# Cer 18:2;O2/23:0

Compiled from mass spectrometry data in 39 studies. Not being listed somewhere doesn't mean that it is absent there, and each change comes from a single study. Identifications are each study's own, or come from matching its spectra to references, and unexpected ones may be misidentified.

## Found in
  blood plasma (Homo sapiens) — 7 studies
  blood plasma (Mus musculus) — 3 studies
  left ventricle (Homo sapiens) — 2 studies
  liver (Mus musculus) — 2 studies
  lung (Mus musculus) — 2 studies
  liver (Rattus norvegicus) — 2 studies
  blood plasma (Rattus norvegicus) — 2 studies
  blood plasma (Canis lupus familiaris) — 1 study
  17CM98 cells (Canis lupus familiaris) — 1 study
  Angus cells (Canis lupus familiaris) — 1 study
  Bliley cells (Canis lupus familiaris) — 1 study
  C2 cells (Canis lupus familiaris) — 1 study
  CML6M cells (Canis lupus familiaris) — 1 study
  CMT27 cells (Canis lupus familiaris) — 1 study
  CTAC cells (Canis lupus familiaris) — 1 study
  D17 cells (Canis lupus familiaris) — 1 study
  DH82 cells (Canis lupus familiaris) — 1 study
  HMPOS cells (Canis lupus familiaris) — 1 study
  Nike cells (Canis lupus familiaris) — 1 study
  OS24 cells (Canis lupus familiaris) — 1 study
  OSA8 cells (Canis lupus familiaris) — 1 study
  PARKS cells (Canis lupus familiaris) — 1 study
  STSA-1 cells (Canis lupus familiaris) — 1 study
  Tyler1 cells (Canis lupus familiaris) — 1 study
  whole body (Haemonchus contortus) — 1 study
  subcutaneous adipose tissue (Homo sapiens) — 1 study
  visceral adipose tissue (Homo sapiens) — 1 study
  bone (Homo sapiens) — 1 study
  stool (Homo sapiens) — 1 study
  A375 cells (Homo sapiens) — 1 study
  aortic valve (Homo sapiens) — 1 study
  feces (Homo sapiens) — 1 study
  MIA PaCa-2 cells (Homo sapiens) — 1 study
  PANC-1 cells (Homo sapiens) — 1 study
  blood (Homo sapiens) — 1 study
  dorsolateral prefrontal cortex (Homo sapiens) — 1 study
  HT-1080 cells (Homo sapiens) — 1 study
  brain (Mesocricetus auratus) — 1 study
  adrenal gland (Mus musculus) — 1 study
  brown adipose tissue (Mus musculus) — 1 study
  kidney (Mus musculus) — 1 study
  skeletal muscle (Mus musculus) — 1 study
  small intestine (Mus musculus) — 1 study
  white adipose tissue (Mus musculus) — 1 study
  lung (Mus musculus with Mycobacterium tuberculosis) — 1 study
  inguinal adipose tissue (Mus musculus) — 1 study
  perigonadal adipose tissue (Mus musculus) — 1 study
  heart (Mus musculus) — 1 study
  heart ventricle (Mus musculus) — 1 study
  liver tumor (Mus musculus) — 1 study
  mPDAC1 cells (Mus musculus) — 1 study
  pancreatic cancer cells (Mus musculus) — 1 study
  blood serum (Rattus norvegicus) — 1 study
  hippocampus (Rattus norvegicus) — 1 study
  heart (Rattus norvegicus) — 1 study
  kidney (Rattus norvegicus) — 1 study
  lung (Rattus norvegicus) — 1 study

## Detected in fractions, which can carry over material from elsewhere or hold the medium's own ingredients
  skeletal muscle, mitochondria (Homo sapiens) — 1 study
  heart, mitochondria (Mus musculus) — 1 study
  kidney cortex, mitochondria (Rattus norvegicus) — 1 study

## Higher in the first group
  fibrotic vs mildly diseased section [tricuspid aortic valve tissue from female patients with fibro-calcific aortic valve disease]: 2.6× (n=6)
  calcific vs mildly diseased section [tricuspid aortic valve tissue from female patients with fibro-calcific aortic valve disease]: 3.9× (n=6)
  calcific vs mildly diseased section [tricuspid aortic valve tissue from male patients with fibro-calcific aortic valve disease]: 2.8× (n=8)
  calcific vs mildly diseased section [bicuspid aortic valve tissue from female patients with fibro-calcific aortic valve disease]: 5.7× (n=4)
  calcific vs mildly diseased section [bicuspid aortic valve tissue from male patients with fibro-calcific aortic valve disease]: 3.5× (n=4)
  streptozotocin-induced diabetes (16 weeks) vs non-diabetic vehicle [blood plasma of adult male FVB/NJ mice]: 1.6× (n=6)
  dilated cardiomyopathy vs non-transgenic, both on standard chow [ventricles of 26-week-old female mice]: 1.9× (n=8)
  dilated cardiomyopathy vs non-transgenic, both on standard chow [ventricles of 26-week-old male mice]: 1.9× (n=7)
  obese vs lean, subcutaneous depot [subcutaneous white adipose tissue pools from humans]: 2.8× (n=3)
  obese vs lean, visceral depot [visceral white adipose tissue pools from humans]: 2.6× (n=3)

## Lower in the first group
  alkylglycerol diet vs standard chow, in non-transgenic mice [blood plasma of 26-week-old female mice]: 1.8× (n=11)
  alkylglycerol diet vs standard chow, in dilated cardiomyopathy [blood plasma of 26-week-old male mice]: 2.5× (n=8)
  12 weeks after Mycobacterium tuberculosis infection vs uninfected [lung of adult female BALB/c mice]: 1.6× (n=5)
  tung oil-BSA vs fatty acid-free BSA, cells in TIFM [mouse mPDAC1 pancreatic cancer cells cultured in TIFM (tumor interstitial fluid medium)]: 1.6× (n=3)
  lipid-depleted vs lipid-replete serum, in RPMI [KrasG12D; Trp53-null mouse pancreatic ductal adenocarcinoma cells (mPDAC1) cultured in RPMI-1640]: 4.7× (n=3)
  lipid-depleted vs lipid-replete serum, in TIFM [KrasG12D; Trp53-null mouse pancreatic ductal adenocarcinoma cells (mPDAC1) cultured in TIFM]: 1.8× (n=3)